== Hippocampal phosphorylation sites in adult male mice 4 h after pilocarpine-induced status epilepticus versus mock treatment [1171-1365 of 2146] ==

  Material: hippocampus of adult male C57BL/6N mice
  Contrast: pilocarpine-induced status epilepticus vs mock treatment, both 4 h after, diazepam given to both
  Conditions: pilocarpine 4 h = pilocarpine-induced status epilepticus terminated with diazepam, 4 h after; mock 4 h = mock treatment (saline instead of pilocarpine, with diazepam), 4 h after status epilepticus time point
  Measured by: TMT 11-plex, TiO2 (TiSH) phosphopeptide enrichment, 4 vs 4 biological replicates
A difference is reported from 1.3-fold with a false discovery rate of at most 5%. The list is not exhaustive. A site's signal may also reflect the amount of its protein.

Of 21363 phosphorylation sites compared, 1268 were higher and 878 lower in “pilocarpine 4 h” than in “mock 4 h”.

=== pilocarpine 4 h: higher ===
  Probable ATP-dependent RNA helicase DDX59 (Ddx59 S13) [Q9DBN9]	1.6-fold
  Disks large-associated protein 3 (Dlgap3 S407) [Q6PFD5]	1.6-fold
  Phosphatidylinositol 3,4,5-trisphosphate 3-phosphatase and dual-specificity protein phosphatase PTEN (Pten S385) [O08586]	1.6-fold
  Myotubularin-related protein 5 (Sbf1 T1137) [Q6ZPE2]	1.6-fold
  STE20-like serine/threonine-protein kinase (Slk S566) [O54988]	1.6-fold
  Paralemmin-3 (Palm3 S565) [A2TJV2]	1.6-fold
  Inactive tyrosine-protein kinase PEAK1 (Peak1 T851) [Q69Z38]	1.6-fold
  RNA binding motif protein, X-linked-like-1 (Rbmxl1 S165) [Q91VM5]	1.5-fold
  Ubiquitin carboxyl-terminal hydrolase (Usp5 S751) [P56399]	1.5-fold
  TBC1 domain family member 9B (Tbc1d9b T1099) [Q5SVR0]	1.5-fold
  Solute carrier family 2, facilitated glucose transporter member 1 (Slc2a1 S490) [P17809]	1.5-fold
  Calcium/calmodulin-dependent protein kinase type IV (Camk4 T424) [P08414]	1.5-fold
  CAP-Gly domain-containing linker protein 1 (Clip1 S672) [Q922J3]	1.5-fold
  Ataxin-2-like protein (Atxn2l T684) [Q7TQH0]	1.5-fold
  Serine/arginine-rich splicing factor 12 (Srsf12 S204) [Q8C8K3]	1.5-fold
  DNA polymerase delta subunit 3 (Pold3 S148) [Q9EQ28]	1.5-fold
  Transcription elongation factor A protein-like 5 (Tceal5 T117) [Q8CCT4]	1.5-fold
  Cingulin-like protein 1 (Cgnl1 S252) [Q6AW69]	1.5-fold
  Adhesion G protein-coupled receptor B1 (Adgrb1 S1552) [Q3UHD1]	1.5-fold
  Ribosomal oxygenase 1 (Riox1 S107) [Q9JJF3]	1.5-fold
  Eukaryotic translation initiation factor 4E transporter (Eif4enif1 S373) [Q9EST3]	1.5-fold
  Transcriptional regulator ATRX (Atrx S1512) [Q61687]	1.5-fold
  Cadherin-5 (Cdh5 S632) [P55284]	1.5-fold
  Reticulon-1 (Rtn1 S70) [Q8K0T0]	1.5-fold
  RNA polymerase-associated protein LEO1 (Leo1 S135) [Q5XJE5]	1.5-fold
  Arf-GAP with GTPase, ANK repeat and PH domain-containing protein 2 (Agap2 T1078) [Q3UHD9]	1.5-fold
  THO complex subunit 5 homolog (Thoc5 T19) [Q8BKT7]	1.5-fold
  Microtubule-associated protein 1A (Map1a T2013) [Q9QYR6]	1.5-fold
  Ras/Rap GTPase-activating protein SynGAP (Syngap1 S165) [F6SEU4]	1.5-fold
  Peptidyl-prolyl cis-trans isomerase G (Ppig S694) [A2AR02]	1.5-fold
  Methyl-CpG-binding domain protein 3 (Mbd3 S85) [Q9Z2D8]	1.5-fold
  PHD finger protein 14 (Phf14 S295) [Q9D4H9]	1.5-fold
  Cyclin-L1 (Ccnl1 T336) [Q52KE7]	1.5-fold
  AT-rich interactive domain-containing protein 5B (Arid5b S264) [Q8BM75]	1.5-fold
  182 kDa tankyrase-1-binding protein (Tnks1bp1 T995) [P58871]	1.5-fold
  5'-AMP-activated protein kinase subunit gamma-2 (Prkag2 S86) [Q91WG5]	1.5-fold
  5'-AMP-activated protein kinase subunit gamma-2 (Prkag2 S90) [Q91WG5]	1.5-fold
  A-kinase anchor protein SPHKAP (Sphkap S50) [Q6NSW3]	1.5-fold
  Retinoblastoma-like protein 2 (Rbl2 S946) [Q64700]	1.5-fold
  FYVE, RhoGEF and PH domain-containing protein 6 (Fgd6 S1262) [Q69ZL1]	1.5-fold
  Ras/Rap GTPase-activating protein SynGAP (Syngap1 S1091) [F6SEU4]	1.5-fold
  SH3 and multiple ankyrin repeat domains protein 2 (Shank2 S94) [Q80Z38]	1.5-fold
  Kinase (Itpkb S247) [B2RXC2]	1.5-fold
  ETS domain-containing transcription factor ERF (Erf S21) [P70459]	1.5-fold
  Microtubule-associated protein 1A (Map1a S1205) [Q9QYR6]	1.5-fold
  Golgin B1 (Golgb1 T1723) [E9QAH1]	1.5-fold
  Sodium-dependent neutral amino acid transporter B(0)AT2 (Slc6a15 S29) [Q8BG16]	1.5-fold
  Sorbin and SH3 domain-containing protein 2 (Sorbs2 S235) [Q3UTJ2]	1.5-fold
  RILP-like protein 1 (Rilpl1 T348) [Q9JJC6]	1.5-fold
  Kinesin-like protein KIF3B (Kif3b S681) [Q61771]	1.5-fold
  Protocadherin-8 (Pcdh8 T806) [Q7TSK3]	1.5-fold
  Protein MTSS 2 (Mtss2 S564) [Q6P9S0]	1.5-fold
  Ral guanine nucleotide dissociation stimulator-like 3 (Rgl3 S707) [Q3UYI5]	1.5-fold
  Thyroid hormone receptor-associated protein 3 (Thrap3 S695) [Q569Z6]	1.5-fold
  Solute carrier family 2, facilitated glucose transporter member 1 (Slc2a1 S473) [P17809]	1.5-fold
  NHS-like protein 2 (Nhsl2 Y849) [B1AXH1]	1.5-fold
  Histone-lysine N-methyltransferase (Kmt2c S2810) [Q8BRH4]	1.5-fold
  Drebrin (Dbn1 S307) [Q9QXS6]	1.5-fold
  Signal-induced proliferation-associated protein 1 (Sipa1 S72) [P46062]	1.5-fold
  Tyrosine-protein phosphatase non-receptor type substrate 1 (Sirpa S406) [P97797]	1.5-fold
  Microtubule-associated protein 1A (Map1a S1648) [Q9QYR6]	1.5-fold
  Spindlin-1 (Spin1 S199) [Q61142]	1.5-fold
  Core histone macro-H2A.1 (Macroh2a1 T175) [Q9QZQ8]	1.5-fold
  Protein phosphatase 1 regulatory subunit (Ppp1r3d S58) [A2AJW4]	1.5-fold
  MOB kinase activator 3B (Mob3b S37) [Q8VE04]	1.5-fold
  RAS protein activator like 2 (Rasal2 T971) [D3YUS5]	1.5-fold
  Homer protein homolog 3 (Homer3 T162) [Q99JP6]	1.5-fold
  Histone H2AX (H2ax Y143) [P27661]	1.5-fold
  NHS-like protein 1 (Nhsl1 S1218) [Q8CAF4]	1.5-fold
  F-box/WD repeat-containing protein 11 (Fbxw11 S65) [Q5SRY7]	1.5-fold
  Epidermal growth factor receptor substrate 15-like 1 (Eps15l1 S808) [Q60902]	1.5-fold
  SH3 and multiple ankyrin repeat domains protein 3 (Shank3 S1159) [Q4ACU6]	1.5-fold
  Clustered mitochondria protein homolog (Cluh S1300) [Q5SW19]	1.5-fold
  SH3 domain-containing kinase-binding protein 1 (Sh3kbp1 S159) [Q8R550]	1.5-fold
  Gem (Nuclear organelle) associated protein 4 (Gemin4 S84) [Q6P6L6]	1.5-fold
  Calcium/calmodulin-dependent protein kinase type II subunit alpha (Camk2a S314) [P11798]	1.5-fold
  FH1/FH2 domain-containing protein 1 (Fhod1 S360) [Q6P9Q4]	1.5-fold
  Microtubule-associated protein 1A (Map1a S1796) [Q9QYR6]	1.5-fold
  4'-phosphopantetheine phosphatase (Pank4 S15) [Q80YV4]	1.5-fold
  PH and SEC7 domain-containing protein 1 (Psd S744) [Q5DTT2]	1.5-fold
  Rho guanine nucleotide exchange factor 10 (Arhgef10 S1212) [Q8C033]	1.5-fold
  AT-rich interactive domain-containing protein 5B (Arid5b S1032) [Q8BM75]	1.5-fold
  Spectrin beta chain (Sptbn4 S1868) [E9PX29]	1.5-fold
  Protein-tyrosine-phosphatase (Ptprj S836) [A2AWF8]	1.5-fold
  Zinc finger, MYND-type containing 8 (Zmynd8 S401) [A2A485]	1.5-fold
  Ras-related protein Rab-18 (Rab18 S193) [P35293]	1.5-fold
  Tubulin polyglutamylase TTLL7 (Ttll7 S442) [A4Q9F0]	1.5-fold
  Ubiquitin conjugation factor E4 B (Ube4b S31) [Q9ES00]	1.5-fold
  Microtubule-associated protein 1A (Map1a S1183) [Q9QYR6]	1.5-fold
  Mediator of RNA polymerase II transcription subunit 24 (Med24 S871) [Q99K74]	1.5-fold
  Protein DEK (Dek S255) [Q7TNV0]	1.5-fold
  Nuclear factor 1 (Nfia S297) [Q02780]	1.5-fold
  Putative oxidoreductase GLYR1 (Glyr1 S122) [Q922P9]	1.5-fold
  Centriolar coiled-coil protein of 110 kDa (Ccp110 S426) [Q7TSH4]	1.5-fold
  Palmitoyl thioesterase CPT1C (Cpt1c T791) [Q8BGD5]	1.5-fold
  SH3 and multiple ankyrin repeat domains protein 1 (Shank1 S574) [D3YZU1]	1.5-fold
  Cytoplasmic dynein 1 heavy chain 1 (Dync1h1 T4364) [Q9JHU4]	1.5-fold
  Transportin-2 (Tnpo2 S22) [Q99LG2]	1.5-fold

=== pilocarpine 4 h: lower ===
  Secretogranin-1 (Chgb Y348) [P16014]	1.4-fold
  SH3 and cysteine-rich domain-containing protein 2 (Stac2 S274) [Q8R1B0]	1.4-fold
  Cold shock domain-containing protein E1 (Csde1 S514) [Q91W50]	1.4-fold
  Tyrosine-protein phosphatase non-receptor type 4 (Ptpn4 S358) [Q9WU22]	1.4-fold
  Glycogen synthase kinase-3 alpha (Gsk3a S41) [Q2NL51]	1.4-fold
  Transcription factor 20 (Tcf20 T1792) [Q9EPQ8]	1.4-fold
  Arf-GAP with GTPase, ANK repeat and PH domain-containing protein 2 (Agap2 T381) [Q3UHD9]	1.4-fold
  Disks large-associated protein 4 (Dlgap4 S512) [B1AZP2]	1.4-fold
  Tyrosine-protein phosphatase non-receptor type 6 (Ptpn6 S582) [P29351]	1.4-fold
  Triacylglycerol hydrolase DDHD2 (Ddhd2 T603) [Q80Y98]	1.4-fold
  Secretogranin-1 (Chgb S220) [P16014]	1.4-fold
  Gem-associated protein 5 (Gemin5 S757) [Q8BX17]	1.4-fold
  Serine/threonine-protein kinase DCLK2 (Dclk2 S6) [Q6PGN3]	1.4-fold
  RNA-binding protein 10 (Rbm10 S710) [Q99KG3]	1.4-fold
  Elongation factor 2 (Eef2 T59) [P58252]	1.4-fold
  CaM kinase-like vesicle-associated protein (Camkv S392) [Q3UHL1]	1.4-fold
  Neurofibromin (Nf1 S2828) [Q04690]	1.4-fold
  Spectrin beta chain, non-erythrocytic 1 (Sptbn1 S2339) [Q62261]	1.4-fold
  Adenomatous polyposis coli protein (Apc S96) [Q61315]	1.4-fold
  Proline-rich protein 7 (Prr7 S185) [Q3V0I2]	1.4-fold
  Disks large-associated protein 2 (Dlgap2 S737) [Q8BJ42]	1.4-fold
  Disks large-associated protein 2 (Dlgap2 S749) [Q8BJ42]	1.4-fold
  Drebrin (Dbn1 S142) [Q9QXS6]	1.4-fold
  Microtubule-associated protein 1B (Map1b S2267) [P14873]	1.4-fold
  Synapsin-3 (Syn3 S493) [Q8JZP2]	1.4-fold
  Paralemmin-1 (Palm T153) [Q9Z0P4]	1.4-fold
  Receptor-type tyrosine-protein phosphatase (Ptpra S202) [P18052]	1.4-fold
  TAF15 RNA polymerase II, TATA box binding protein (TBP)-associated factor (Taf15 S287) [Q8BQ46]	1.4-fold
  Eukaryotic elongation factor 2 kinase (Eef2k S469) [O08796]	1.4-fold
  Glutamate receptor ionotropic, NMDA 2A (Grin2a S1025) [P35436]	1.4-fold
  Metabotropic glutamate receptor 2 (Grm2 S833) [Q14BI2]	1.4-fold
  Chromosome alignment-maintaining phosphoprotein 1 (Champ1 S779) [Q8K327]	1.4-fold
  Ankyrin repeat and KH domain containing 1 (Ankhd1 S1592) [E9Q1M6]	1.4-fold
  BTB/POZ domain-containing protein KCTD16 (Kctd16 S372) [Q5DTY9]	1.4-fold
  MAP/microtubule affinity-regulating kinase 3 (Mark3 S396) [Q03141]	1.4-fold
  RNA-binding protein 10 (Rbm10 S22) [Q99KG3]	1.4-fold
  Band 4.1-like protein 3 (Epb41l3 T495) [Q9WV92]	1.4-fold
  Dedicator of cytokinesis protein 4 (Dock4 S1759) [P59764]	1.4-fold
  Fibronectin type III domain-containing protein 4 (Fndc4 S209) [Q3TR08]	1.4-fold
  Diacylglycerol lipase-alpha (Dagla S733) [Q6WQJ1]	1.4-fold
  Inverted formin-2 (Inf2 S1218) [Q0GNC1]	1.4-fold
  RIMS-binding protein 2 (Rimbp2 S971) [Q80U40]	1.4-fold
  Cyclic AMP-dependent transcription factor ATF-2 (Atf2 S289) [P16951]	1.4-fold
  Dystrophin-related protein 2 (Drp2 T910) [Q05AA6]	1.4-fold
  Emerin (Emd S142) [O08579]	1.4-fold
  FERM and PDZ domain containing 3 (Frmpd3 S1160) [A0A140LIW3]	1.4-fold
  Protein FAM117B (Fam117b S51) [Q3U3E2]	1.4-fold
  Metabotropic glutamate receptor 1 (Grm1 S853) [P97772]	1.4-fold
  E3 SUMO-protein ligase RanBP2 (Ranbp2 S788) [Q9ERU9]	1.4-fold
  Proteasome assembly chaperone 1 (Psmg1 T18) [Q9JK23]	1.4-fold
  Myelin-associated oligodendrocyte basic protein (Mobp T157) [Q9D2P8]	1.4-fold
  mRNA (2'-O-methyladenosine-N(6)-)-methyltransferase (Pcif1 S304) [P59114]	1.4-fold
  Rab11 family-interacting protein 5 (Rab11fip5 S480) [Q8R361]	1.4-fold
  7SK snRNA methylphosphate capping enzyme (Mepce T188) [Q8K3A9]	1.4-fold
  Transcriptional activator protein Pur-alpha (Pura T182) [P42669]	1.4-fold
  Capping protein inhibiting regulator of actin like (Cracdl S961) [E9Q3M9]	1.4-fold
  Ankyrin-1 (Ank1 S1675) [Q02357]	1.4-fold
  MAP kinase-interacting serine/threonine-protein kinase 1 (Mknk1 S39) [O08605]	1.4-fold
  E3 ubiquitin-protein ligase TTC3 (Ttc3 S1816) [O88196]	1.4-fold
  Gephyrin (Gphn S283) [Q8BUV3]	1.4-fold
  Pre-mRNA-splicing factor 38B (Prpf38b S321) [Q80SY5]	1.4-fold
  HCLS1-binding protein 3 (Hs1bp3 S266) [Q3TC93]	1.4-fold
  SPARC-like protein 1 (Sparcl1 S155) [P70663]	1.4-fold
  Dedicator of cytokinesis protein 4 (Dock4 S1776) [P59764]	1.4-fold
  Mediator of RNA polymerase II transcription subunit 1 (Med1 S671) [Q925J9]	1.4-fold
  Eukaryotic translation initiation factor 5B (Eif5b S580) [Q05D44]	1.4-fold
  Platelet glycoprotein Ib alpha chain (Gp1ba S714) [O35930]	1.4-fold
  Ubiquitin carboxyl-terminal hydrolase (Usp31 S838) [E9Q6Y8]	1.4-fold
  Carboxyl-terminal PDZ ligand of neuronal nitric oxide synthase protein (Nos1ap S367) [Q9D3A8]	1.4-fold
  Protein ELYS (Ahctf1 S1870) [Q8CJF7]	1.4-fold
  Intersectin-1 (Itsn1 S623) [Q9Z0R4]	1.4-fold
  Disks large homolog 5 (Dlg5 S1700 and/or S1702) [E9Q9R9]	1.4-fold
  Microtubule-associated serine/threonine-protein kinase 1 (Mast1 S772) [Q9R1L5]	1.4-fold
  Protein EMSY (Emsy S159) [Q8BMB0]	1.4-fold
  Homer protein homolog 2 (Homer2 S156) [Q9QWW1]	1.4-fold
  Biorientation of chromosomes in cell division protein 1-like 1 (Bod1l S1242) [E9Q6J5]	1.4-fold
  Protocadherin gamma-C5 (Pcdhgc5 T756) [Q91XW9]	1.4-fold
  Methyltransferase-like protein 6 (Mettl6 T16) [Q8BVH9]	1.4-fold
  LIM and calponin homology domains-containing protein 1 (Limch1 S523) [Q3UH68]	1.4-fold
  Secretogranin-3 (Scg3 S365) [P47867]	1.4-fold
  Coiled-coil domain-containing protein 92 (Ccdc92 S261) [Q8VDN4]	1.4-fold
  SPARC-like protein 1 (Sparcl1 S161) [P70663]	1.4-fold
  RAS protein activator like 2 (Rasal2 S963) [D3YUS5]	1.4-fold
  E3 ubiquitin-protein ligase Praja-1 (Pja1 S319) [O55176]	1.4-fold
  UBX domain-containing protein 2B (Ubxn2b S66) [Q0KL01]	1.4-fold
  Microtubule-associated protein 9 (Map9 S160) [Q3TRR0]	1.4-fold
  Nuclear receptor corepressor 1 (Ncor1 S1318) [Q60974]	1.4-fold
  Dickkopf-related protein 3 (Dkk3 S295) [Q9QUN9]	1.4-fold
  PH and SEC7 domain-containing protein 3 (Psd3 S1020) [Q2PFD7]	1.4-fold
  KAT8 regulatory NSL complex subunit 1 (Kansl1 S946) [Q80TG1]	1.4-fold
  BDNF/NT-3 growth factors receptor (Ntrk2 S478) [P15209]	1.4-fold
  Serine/threonine-protein phosphatase 1 regulatory subunit 10 (Ppp1r10 S247) [Q80W00]	1.4-fold
  Band 4.1-like protein 3 (Epb41l3 T493) [Q9WV92]	1.4-fold
  G-protein coupled receptor 161 (Gpr161 S376) [B2RPY5]	1.4-fold
  Stathmin-3 (Stmn3 S60) [O70166]	1.4-fold
  Syntaxin-1B (Stx1b T160) [P61264]	1.4-fold
  7SK snRNA methylphosphate capping enzyme (Mepce S192) [Q8K3A9]	1.3-fold